== Canis lupus PRPSAP1 – Phosphoribosyl pyrophosphate synthetase associated protein 1 ==

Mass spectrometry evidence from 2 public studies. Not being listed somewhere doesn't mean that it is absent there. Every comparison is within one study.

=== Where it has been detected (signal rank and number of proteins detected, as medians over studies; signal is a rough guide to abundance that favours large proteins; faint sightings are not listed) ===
- SI-6 cells (Canis lupus familiaris with Influenza A virus)  rank 830 of 1300 (1 study)
- MDCK cells (Canis lupus familiaris with Influenza A virus)  rank 880 of 1300 (1 study)
- endothelial colony-forming cells  rank 4400 of 7200 (1 study)